Venom proteome of the red spitting cobra (Naja pallida)

Freeze-dried venom pooled from several red spitting cobras was obtained commercially, digested with trypsin and analysed by label-free LC-MS/MS. Peptides were matched to all snake sequences in UniProt. Proteins therefore often carry names from homologous toxins of other cobra species. Spitting cobra venoms are known for causing local tissue damage.

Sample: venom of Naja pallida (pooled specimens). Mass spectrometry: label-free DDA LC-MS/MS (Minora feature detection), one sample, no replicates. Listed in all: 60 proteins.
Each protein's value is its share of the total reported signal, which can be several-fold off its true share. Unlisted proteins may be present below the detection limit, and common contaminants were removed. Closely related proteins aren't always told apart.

rank,gene or accession,name,abundance (%)
1,P01468,Cytotoxin 1,35
2,P01456,Cytotoxin 1,29
3,P14556,Basic phospholipase A2 nigexine,8.3
4,P01452,Cytotoxin 4,7.2
5,P00603,Basic phospholipase A2 CM-II,5.9
6,P25517,Cytotoxin 5,3.3
7,P01470,Cytotoxin 3,3.2
8,P00605,Phospholipase A2 'basic',2.7
9,P01426,Short neurotoxin 1,1.3
10,P01400,Weak toxin S4C11,0.44
11,P61899,Venom nerve growth factor,0.37
12,P07525,Cytotoxin 5,0.37
13,P0DSN1,Naniproin,0.31
14,Q9PVK7,Zinc metalloproteinase-disintegrin-like cobrin,0.3
15,P01431,Short neurotoxin 1,0.28
16,Q5YF89,Venom nerve growth factor 2,0.27
17,P01415,Weak toxin CM-2,0.22
18,P01399,Weak toxin CM-13b,0.16
19,P00602,Acidic phospholipase A2 CM-I,0.16
20,A0A8C6X9A7,Endonuclease domain-containing 1 protein,0.095
21,P0DL15,Cysteine-rich venom protein annuliferin-b,0.065
22,Q7T1K6,Cysteine-rich venom protein natrin-1,0.062
23,Q91132,Cobra venom factor,0.061
24,A0A8C6Y1Y2,ShKT domain-containing protein,0.053
25,A0A8C6V9N4,L-amino-acid oxidase,0.053
26,A0A2D0TC04,Venom phosphodiesterase,0.043
27,Q10749,Snake venom metalloproteinase-disintegrin-like mocarhagin,0.041
28,P85520,Oxiana weak toxin,0.039
29,A0A2I4HXH5,Snake venom 5'-nucleotidase,0.029
30,Q92084,Neutral phospholipase A2 muscarinic inhibitor,0.022
31,P01455,Cytotoxin 1,0.017
32,A0A8C6XIZ9,Uncharacterized protein,0.014
33,D5LMJ3,Zinc metalloproteinase-disintegrin-like atrase-A,0.011
34,TNFRSF11B,TNF receptor superfamily member 11b,0.01
35,P83345,Cytotoxin sagitoxin,0.0098
36,P82885,Thaicobrin,0.009
37,A0A8C6X8U0,Albumin domain-containing protein,0.0074
38,A0A8C7E4H5,Complement C3,0.0067
39,P00601,Acidic phospholipase A2 DE-III,0.0055
40,A0A8C6XYH4,Glutathione peroxidase,0.0052
41,D3TTC1,Zinc metalloproteinase-disintegrin-like kaouthiagin-like,0.0045
42,A0A8C7DVT3,5'-nucleotidase,0.0038
43,A0A8C6XIQ9,Uncharacterized protein,0.0038
44,A0A8C7E4F1,Uncharacterized protein,0.0034
45,A0A8C6YFU2,C-type lectin domain-containing protein,0.0033
46,A0A8C6X343,UPAR/Ly6 domain-containing protein,0.0032
47,P60589,Nawaprin,0.0025
48,A0A8C7DXB0,Complement C3,0.0015
49,PLBD1,Phospholipase B domain containing 1,0.0015
50,A0A8C6XEK1,Complement C3,0.00071
51,A0A8C6Y6B8,Peptidase S1 domain-containing protein,0.00066
52,CBLIF,Cobalamin binding intrinsic factor,0.00061
53,Q9YGJ6,Alpha-neurotoxin NTX-1,0.00059
54,A0A8C6VSX0,Ig-like domain-containing protein,0.00058
55,MANF,Mesencephalic astrocyte derived neurotrophic factor,0.0002
56,P01442,Cytotoxin 2,0.00017
57,A0A8C6Y103,Ig-like domain-containing protein,0.00016
58,PKM,Pyruvate kinase M1/2,0.00014
59,C3,Complement C3,0.00012
60,P86540,Cytotoxin 8,0.00011

Cytotoxins, a class of three-finger toxins that disrupt cell membranes, account for most of the signal, with basic phospholipase A2s such as nigexine and CM-II next. Short neurotoxins are minor. Metalloproteinases are likely under-represented because few matching sequences exist in the database.